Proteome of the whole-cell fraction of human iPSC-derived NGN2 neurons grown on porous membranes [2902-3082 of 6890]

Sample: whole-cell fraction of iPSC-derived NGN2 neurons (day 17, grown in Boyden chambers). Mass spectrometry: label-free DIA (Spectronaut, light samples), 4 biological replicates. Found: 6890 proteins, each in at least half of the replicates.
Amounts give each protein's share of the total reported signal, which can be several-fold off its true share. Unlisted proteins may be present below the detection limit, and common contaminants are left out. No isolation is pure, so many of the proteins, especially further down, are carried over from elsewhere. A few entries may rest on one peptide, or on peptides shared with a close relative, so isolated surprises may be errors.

Acetoacetyl-CoA synthetase (AACS) [Q86V21]: 36 ppm, usual location: cytoplasm and cytosol
Tyrosine-protein kinase Fyn (FYN) [P06241]: 36 ppm, usual location: cytoplasm and nucleus
Protein Hikeshi (HIKESHI) [Q53FT3]: 36 ppm, usual location: cytoplasm and cytosol
Mannose-1-phosphate guanylyltransferase regulatory subunit alpha (GMPPA) [Q96IJ6]: 36 ppm, usual location: cytoplasm
Density-regulated protein (DENR) [O43583]: 36 ppm, usual location: cytoplasm
Protein sel-1 homolog 1 (SEL1L) [Q9UBV2]: 36 ppm, usual location: endoplasmic reticulum
Ethanolamine-phosphate cytidylyltransferase (PCYT2) [Q99447]: 36 ppm
Sorbitol dehydrogenase (SORD) [Q00796]: 36 ppm, usual location: mitochondrion and cell projection
Nuclear pore complex protein Nup85 (NUP85) [Q9BW27]: 36 ppm, usual location: nucleus and nuclear pore complex
Long-chain fatty acid transport protein 4 (SLC27A4) [Q6P1M0]: 36 ppm, usual location: endoplasmic reticulum
tRNA (adenine(58)-N(1))-methyltransferase non-catalytic subunit TRM6 (TRMT6) [Q9UJA5]: 36 ppm, usual location: nucleus
Mitochondrial fission process protein 1 (MTFP1) [Q9UDX5]: 36 ppm, usual location: mitochondrion
Acid-sensing ion channel 1 (ASIC1) [P78348]: 36 ppm, usual location: cell membrane and postsynaptic cell membrane
Trafficking protein particle complex subunit 4 (TRAPPC4) [Q9Y296]: 36 ppm, usual location: postsynaptic cell membrane and Golgi
IST1 homolog (IST1) [P53990]: 36 ppm, usual location: cytoplasmic vesicle and cytoplasm
Aldo-keto reductase family 1 member C2 (AKR1C2) [P52895]: 36 ppm, usual location: cytoplasm and cytosol
Uroporphyrinogen decarboxylase (UROD) [P06132]: 36 ppm, usual location: cytoplasm and cytosol
Amyloid-beta precursor protein (APP) [P05067]: 36 ppm, usual location: cell membrane and membrane
28S rRNA (cytosine-C(5))-methyltransferase (NSUN5) [Q96P11]: 36 ppm, usual location: nucleus and nucleolus
Small ribosomal subunit protein mS31 (MRPS31) [Q92665]: 36 ppm, usual location: mitochondrion
Lariat debranching enzyme (DBR1) [Q9UK59]: 36 ppm, usual location: nucleus
Nucleolar complex protein 2 homolog (NOC2L) [Q9Y3T9]: 36 ppm, usual location: nucleus and nucleoplasm
T-cell immunomodulatory protein (ITFG1) [Q8TB96]: 36 ppm, usual location: secreted and membrane
Protein phosphatase 1 regulatory subunit 21 (PPP1R21) [Q6ZMI0]: 36 ppm, usual location: early endosome
Integrator complex subunit 13 (INTS13) [Q9NVM9]: 36 ppm, usual location: nucleus and cytoplasm
Periodic tryptophan protein 2 homolog (PWP2) [Q15269]: 36 ppm, usual location: nucleus and nucleolus
Sulfhydryl oxidase 2 (QSOX2) [Q6ZRP7]: 36 ppm, usual location: membrane and secreted
Activating signal cointegrator 1 complex subunit 2 (ASCC2) [Q9H1I8]: 36 ppm, usual location: nucleus
Protein FAM171A2 (FAM171A2) [A8MVW0]: 36 ppm, usual location: membrane
Protein-tyrosine sulfotransferase 1 (TPST1) [O60507]: 36 ppm, usual location: Golgi
Protein OS-9 (OS9) [Q13438]: 36 ppm, usual location: endoplasmic reticulum
1,4-alpha-glucan-branching enzyme (GBE1) [Q04446]: 36 ppm
S1 RNA-binding domain-containing protein 1 (SRBD1) [Q8N5C6]: 36 ppm
PX domain-containing protein kinase-like protein (PXK) [Q7Z7A4]: 36 ppm, usual location: cytoplasm and cell membrane
Sacsin (SACS) [Q9NZJ4]: 36 ppm, usual location: cytoplasm
Putative heat shock protein HSP 90-beta-3 (HSP90AB3P) [Q58FF7]: 36 ppm, usual location: cytoplasm
SCY1-like protein 2 (SCYL2) [Q6P3W7]: 36 ppm, usual location: cytoplasmic vesicle and clathrin-coated vesicle
NBAS subunit of NRZ tethering complex (NBAS) [A2RRP1]: 36 ppm, usual location: cytoplasm and endoplasmic reticulum
RNA-binding protein 5 (RBM5) [P52756]: 36 ppm, usual location: nucleus
Secretogranin-2 (SCG2) [P13521]: 36 ppm, usual location: secreted
Phosphatidylinositol 4-phosphate 5-kinase type-1 alpha (PIP5K1A) [Q99755]: 36 ppm, usual location: cell membrane and cytoplasm
Serine/threonine-protein phosphatase 2A 55 kDa regulatory subunit B delta isoform (PPP2R2D) [Q66LE6]: 36 ppm, usual location: cytoplasm
Microtubule-associated protein 1 light chain 3 alpha (MAP1LC3A) [Q9H492]: 36 ppm, usual location: cytoplasmic vesicle and autophagosome membrane
Bcl-2-like protein 13 (BCL2L13) [Q9BXK5]: 36 ppm, usual location: mitochondrion and nucleus
E3 ubiquitin-protein ligase RNF114 (RNF114) [Q9Y508]: 36 ppm, usual location: cytoplasm and nucleus
Hepatocyte growth factor-regulated tyrosine kinase substrate (HGS) [O14964]: 36 ppm, usual location: cytoplasm and early endosome membrane
HIG1 domain family member 1A, mitochondrial (HIGD1A) [Q9Y241]: 36 ppm, usual location: mitochondrion
Protein kinase C iota type (PRKCI) [P41743]: 36 ppm, usual location: cytoplasm and membrane
Forkhead box protein K1 (FOXK1) [P85037]: 36 ppm, usual location: nucleus and cytoplasm
Mitochondrial inner membrane m-AAA protease component paraplegin (SPG7) [Q9UQ90]: 36 ppm, usual location: mitochondrion
EVI5-like protein (EVI5L) [Q96CN4]: 35 ppm
Sorting nexin-6 (SNX6) [Q9UNH7]: 35 ppm, usual location: early endosome and early endosome membrane
Proteasome activator complex subunit 4 (PSME4) [Q14997]: 35 ppm, usual location: cytoplasm and cytosol
Vitamin K epoxide reductase complex subunit 1 (VKORC1) [Q9BQB6]: 35 ppm, usual location: endoplasmic reticulum
Probable N-acetyltransferase 14 (NAT14) [Q8WUY8]: 35 ppm, usual location: membrane
Disks large homolog 4 (DLG4) [P78352]: 35 ppm, usual location: cell membrane and postsynaptic density
Large ribosomal subunit protein uL30m (MRPL30) [Q8TCC3]: 35 ppm, usual location: mitochondrion
Cytochrome c oxidase assembly factor 7 (COA7) [Q96BR5]: 35 ppm, usual location: mitochondrion
Autophagy protein 5 (ATG5) [Q9H1Y0]: 35 ppm, usual location: cytoplasm and preautophagosomal structure membrane
Ras-related protein Rab-9A (RAB9A) [P51151]: 35 ppm, usual location: cell membrane and endoplasmic reticulum
ATP-dependent RNA helicase DDX19A (DDX19A) [Q9NUU7]: 35 ppm, usual location: cytoplasm and nucleus
NAD kinase (NADK) [O95544]: 35 ppm
26S proteasome non-ATPase regulatory subunit 4 (PSMD4) [P55036]: 35 ppm
Ras-related protein Rab-1A (RAB1A) [P62820]: 35 ppm, usual location: Golgi and endoplasmic reticulum
Rab3 GTPase-activating protein catalytic subunit (RAB3GAP1) [Q15042]: 35 ppm, usual location: cytoplasm and endoplasmic reticulum
Ribosomal protein S6 kinase alpha-3 (RPS6KA3) [P51812]: 35 ppm, usual location: nucleus and cytoplasm
Intermembrane lipid transfer protein VPS13A (VPS13A) [Q96RL7]: 35 ppm, usual location: mitochondrion and endoplasmic reticulum
Zinc finger ZZ-type and EF-hand domain-containing protein 1 (ZZEF1) [O43149]: 35 ppm
Vacuolar ATPase assembly integral membrane protein VMA21 (VMA21) [Q3ZAQ7]: 35 ppm, usual location: endoplasmic reticulum and cytoplasmic vesicle
RNA-binding protein 28 (RBM28) [Q9NW13]: 35 ppm, usual location: nucleus and nucleolus
Gamma-aminobutyric acid receptor-associated protein-like 2 (GABARAPL2) [P60520]: 35 ppm, usual location: cytoplasmic vesicle and autophagosome
Plasma kallikrein (KLKB1) [P03952]: 35 ppm, usual location: secreted
Integrator complex subunit 1 (INTS1) [Q8N201]: 35 ppm, usual location: nucleus
Integrin alpha-7 (ITGA7) [Q13683]: 35 ppm, usual location: membrane
Isocitrate dehydrogenase [NAD] subunit gamma, mitochondrial (IDH3G) [P51553]: 35 ppm, usual location: mitochondrion
Lipoamide acyltransferase component of branched-chain alpha-keto acid dehydrogenase complex, mitochondrial (DBT) [P11182]: 35 ppm, usual location: mitochondrion
DNA/RNA-binding protein KIN17 (KIN) [O60870]: 35 ppm, usual location: nucleus and cytoplasm
Serine/threonine-protein kinase PAK 1 (PAK1) [Q13153]: 35 ppm, usual location: cytoplasm and cell junction
Membrane-associated guanylate kinase, WW and PDZ domain-containing protein 3 (MAGI3) [Q5TCQ9]: 35 ppm, usual location: cell membrane and cell junction
Beta-mannosidase (MANBA) [O00462]: 35 ppm, usual location: lysosome
F-box only protein 7 (FBXO7) [Q9Y3I1]: 35 ppm, usual location: cytoplasm and nucleus
Thimet oligopeptidase (THOP1) [P52888]: 35 ppm, usual location: cytoplasm
Transmembrane protein 160 (TMEM160) [Q9NX00]: 35 ppm, usual location: mitochondrion
Sorbin and SH3 domain-containing protein 2 (SORBS2) [O94875]: 35 ppm, usual location: cytoplasm and perinuclear region
Protein-lysine N-trimethyltransferase SMYD5 (SMYD5) [Q6GMV2]: 35 ppm, usual location: cytoplasm
Fructose-2,6-bisphosphatase TIGAR (TIGAR) [Q9NQ88]: 35 ppm, usual location: cytoplasm and nucleus
Lon protease homolog 2, peroxisomal (LONP2) [Q86WA8]: 35 ppm, usual location: peroxisome
Replication factor C subunit 1 (RFC1) [P35251]: 35 ppm, usual location: nucleus
Cadherin-17 (CDH17) [Q12864]: 35 ppm, usual location: cell membrane
Protein tyrosine phosphatase type IVA 2 (PTP4A2) [Q12974]: 35 ppm, usual location: cell membrane and early endosome
Serine/threonine-protein kinase Nek9 (NEK9) [Q8TD19]: 35 ppm, usual location: cytoplasm and nucleus
Interferon regulatory factor 2-binding protein 1 (IRF2BP1) [Q8IU81]: 35 ppm, usual location: nucleus
Zinc finger protein 668 (ZNF668) [Q96K58]: 35 ppm, usual location: nucleus
Tyrosine-protein kinase transmembrane receptor ROR2 (ROR2) [Q01974]: 35 ppm, usual location: cell membrane
Guided entry of tail-anchored proteins factor 1 (GET1) [O00258]: 35 ppm, usual location: endoplasmic reticulum
Myosin phosphatase Rho-interacting protein (MPRIP) [Q6WCQ1]: 35 ppm, usual location: cytoplasm and cytoskeleton
AP-3 complex subunit sigma-2 (AP3S2) [P59780]: 35 ppm, usual location: Golgi and cytoplasmic vesicle membrane
Transmembrane protein 9B (TMEM9B) [Q9NQ34]: 35 ppm, usual location: lysosome and early endosome membrane
Protein AATF (AATF) [Q9NY61]: 35 ppm, usual location: nucleus and nucleolus
Exocyst complex component 8 (EXOC8) [Q8IYI6]: 35 ppm, usual location: cytoplasm and perinuclear region
Charged multivesicular body protein 4b (CHMP4B) [Q9H444]: 35 ppm, usual location: cytoplasm and cytosol
Caldesmon (CALD1) [Q05682]: 35 ppm, usual location: cytoplasm and cytoskeleton
DCN1-like protein 5 (DCUN1D5) [Q9BTE7]: 35 ppm, usual location: nucleus and cytoplasm
Cytosolic endo-beta-N-acetylglucosaminidase (ENGASE) [Q8NFI3]: 35 ppm, usual location: cytoplasm and cytosol
Protein arginine methyltransferase NDUFAF7, mitochondrial (NDUFAF7) [Q7L592]: 35 ppm, usual location: mitochondrion
PHD finger protein 14 (PHF14) [O94880]: 35 ppm, usual location: nucleus and chromosome
Pre-mRNA-processing factor 6 (PRPF6) [O94906]: 35 ppm, usual location: nucleus and nucleoplasm
Serine hydrolase BPHL (BPHL) [Q86WA6]: 35 ppm, usual location: mitochondrion
Integrator complex subunit 8 (INTS8) [Q75QN2]: 35 ppm, usual location: nucleus and chromosome
Exosome complex component 10 (EXOSC10) [Q01780]: 35 ppm, usual location: cytoplasm and nucleus
Nucleolar protein 16 (NOP16) [Q9Y3C1]: 35 ppm, usual location: nucleus and nucleolus
Peptidyl-prolyl cis-trans isomerase NIMA-interacting 4 (PIN4) [Q9Y237]: 35 ppm, usual location: nucleus and nucleolus
Ribonucleases P/MRP protein subunit POP1 (POP1) [Q99575]: 35 ppm, usual location: nucleus and nucleolus
TBC1 domain family member 9B (TBC1D9B) [Q66K14]: 35 ppm, usual location: membrane
Lysophospholipase-like protein 1 (LYPLAL1) [Q5VWZ2]: 35 ppm, usual location: cytoplasm and cytosol
WD repeat-containing protein 75 (WDR75) [Q8IWA0]: 35 ppm, usual location: nucleus and nucleolus
Transcriptional repressor p66-alpha (GATAD2A) [Q86YP4]: 35 ppm, usual location: nucleus and chromosome
Peroxisomal membrane protein PEX14 (PEX14) [O75381]: 34 ppm, usual location: peroxisome
Ran-binding protein 6 (RANBP6) [O60518]: 34 ppm, usual location: cytoplasm and nucleus
Ubiquitin carboxyl-terminal hydrolase 11 (USP11) [P51784]: 34 ppm, usual location: nucleus and cytoplasm
ATP-dependent RNA helicase DDX3Y (DDX3Y) [O15523]: 34 ppm, usual location: cytoplasm and nucleus
Dolichyl pyrophosphate Glc1Man9GlcNAc2 alpha-1,3-glucosyltransferase (ALG8) [Q9BVK2]: 34 ppm, usual location: endoplasmic reticulum
Argininosuccinate lyase (ASL) [P04424]: 34 ppm
Ubiquitin-like-conjugating enzyme ATG3 (ATG3) [Q9NT62]: 34 ppm, usual location: cytoplasm
Multifunctional methyltransferase subunit TRM112-like protein (TRMT112) [Q9UI30]: 34 ppm, usual location: nucleus and nucleoplasm
Charged multivesicular body protein 2a (CHMP2A) [O43633]: 34 ppm, usual location: late endosome membrane and nucleus
Transmembrane protein 128 (TMEM128) [Q5BJH2]: 34 ppm, usual location: membrane
Zinc finger and BTB domain-containing protein 10 (ZBTB10) [Q96DT7]: 34 ppm, usual location: nucleus
Iron-sulfur cluster assembly factor IBA57, mitochondrial (IBA57) [Q5T440]: 34 ppm, usual location: mitochondrion
Lysine-specific histone demethylase 1A (KDM1A) [O60341]: 34 ppm, usual location: nucleus and chromosome
Polypyrimidine tract-binding protein 2 (PTBP2) [Q9UKA9]: 34 ppm, usual location: nucleus
Heparan sulfate 2-O-sulfotransferase 1 (HS2ST1) [Q7LGA3]: 34 ppm, usual location: Golgi
Mitochondrial fission 1 protein (FIS1) [Q9Y3D6]: 34 ppm, usual location: mitochondrion and peroxisome
ADP-ribosylhydrolase ARH3 (ADPRS) [Q9NX46]: 34 ppm, usual location: nucleus and cytoplasm
Zinc transporter ZIP11 (SLC39A11) [Q8N1S5]: 34 ppm, usual location: cell membrane and nucleus
Ubiquilin-1 (UBQLN1) [Q9UMX0]: 34 ppm, usual location: cytoplasm and nucleus
STARD3 N-terminal-like protein (STARD3NL) [O95772]: 34 ppm, usual location: late endosome membrane
2-oxoadipate dehydrogenase complex component E1 (DHTKD1) [Q96HY7]: 34 ppm, usual location: mitochondrion
Caytaxin (ATCAY) [Q86WG3]: 34 ppm, usual location: cell projection and axon
Dual specificity mitogen-activated protein kinase kinase 7 (MAP2K7) [O14733]: 34 ppm, usual location: nucleus and cytoplasm
Protein Hook homolog 3 (HOOK3) [Q86VS8]: 34 ppm, usual location: cytoplasm and cytoskeleton
Succinate--CoA ligase [ADP/GDP-forming] subunit alpha, mitochondrial (SUCLG1) [P53597]: 34 ppm, usual location: mitochondrion
Membralin (TMEM259) [Q4ZIN3]: 34 ppm, usual location: endoplasmic reticulum
Lipase maturation factor 1 (LMF1) [Q96S06]: 34 ppm, usual location: endoplasmic reticulum
LETM1 domain-containing protein 1 (LETMD1) [Q6P1Q0]: 34 ppm, usual location: mitochondrion and nucleus
Lipid scramblase CLPTM1L (CLPTM1L) [Q96KA5]: 34 ppm, usual location: endoplasmic reticulum
Tubulin-specific chaperone E (TBCE) [Q15813]: 34 ppm, usual location: cytoplasm and cytoskeleton
Integrin alpha-5 (ITGA5) [P08648]: 34 ppm, usual location: cell membrane and cell junction
ADP-ribose pyrophosphatase, mitochondrial (NUDT9) [Q9BW91]: 34 ppm, usual location: mitochondrion
DNA ligase 3 (LIG3) [P49916]: 34 ppm, usual location: mitochondrion and nucleus
Ribosomal oxygenase 1 (RIOX1) [Q9H6W3]: 34 ppm, usual location: nucleus and nucleolus
RNA-binding protein Musashi homolog 1 (MSI1) [O43347]: 34 ppm, usual location: cytoplasm and nucleus
Glycerol kinase (GK) [P32189]: 34 ppm, usual location: mitochondrion and nucleus
Beta-1,4-galactosyltransferase 7 (B4GALT7) [Q9UBV7]: 34 ppm, usual location: Golgi
Selenoprotein N (SELENON) [Q9NZV5]: 34 ppm, usual location: endoplasmic reticulum
CTTNBP2 N-terminal-like protein (CTTNBP2NL) [Q9P2B4]: 34 ppm, usual location: cell projection and lamellipodium
BUD13 homolog (BUD13) [Q9BRD0]: 34 ppm, usual location: nucleus
PIH1 domain-containing protein 1 (PIH1D1) [Q9NWS0]: 34 ppm, usual location: nucleus
Kinesin-like protein KIF21B (KIF21B) [O75037]: 34 ppm, usual location: cytoplasm and cytoskeleton
Rap guanine nucleotide exchange factor 2 (RAPGEF2) [Q9Y4G8]: 34 ppm, usual location: cytoplasm and perinuclear region
SLIT-ROBO Rho GTPase-activating protein 1 (SRGAP1) [Q7Z6B7]: 34 ppm
Torsin-1A (TOR1A) [O14656]: 34 ppm, usual location: endoplasmic reticulum and nucleus
Anoctamin-10 (ANO10) [Q9NW15]: 34 ppm, usual location: cell membrane
Mitochondrial outer membrane protein SLC25A46 (SLC25A46) [Q96AG3]: 34 ppm, usual location: mitochondrion
SHC-transforming protein 2 (SHC2) [P98077]: 34 ppm
Neurosecretory protein VGF (VGF) [O15240]: 34 ppm, usual location: secreted and cytoplasmic vesicle
Ubiquitin-like modifier-activating enzyme 5 (UBA5) [Q9GZZ9]: 34 ppm, usual location: cytoplasm and nucleus
Ras-associated and pleckstrin homology domains-containing protein 1 (RAPH1) [Q70E73]: 34 ppm, usual location: cell membrane and cell projection
Prostamide/prostaglandin F synthase (PRXL2B) [Q8TBF2]: 34 ppm, usual location: cytoplasm and cytosol
3'(2'),5'-bisphosphate nucleotidase 1 (BPNT1) [O95861]: 34 ppm
Ubiquitin-conjugating enzyme E2 R2 (UBE2R2) [Q712K3]: 34 ppm
E3 ubiquitin-protein ligase RNF170 (RNF170) [Q96K19]: 34 ppm, usual location: endoplasmic reticulum
BRISC complex subunit Abraxas 2 (ABRAXAS2) [Q15018]: 34 ppm, usual location: cytoplasm and nucleus
Beta-catenin-like protein 1 (CTNNBL1) [Q8WYA6]: 34 ppm, usual location: nucleus and cytoplasm
Synergin gamma (SYNRG) [Q9UMZ2]: 34 ppm, usual location: cytoplasm and Golgi
Ubiquitin domain-containing protein 2 (UBTD2) [Q8WUN7]: 34 ppm, usual location: cytoplasm
Regulatory-associated protein of mTOR (RPTOR) [Q8N122]: 34 ppm, usual location: lysosome and cytoplasm
Lysine-specific demethylase 3B (KDM3B) [Q7LBC6]: 34 ppm, usual location: nucleus
Protein GREB1 (GREB1) [Q4ZG55]: 34 ppm, usual location: membrane
NIF3-like protein 1 (NIF3L1) [Q9GZT8]: 34 ppm, usual location: cytoplasm and nucleus
Ubiquitin conjugation factor E4 B (UBE4B) [O95155]: 34 ppm, usual location: cytoplasm and nucleus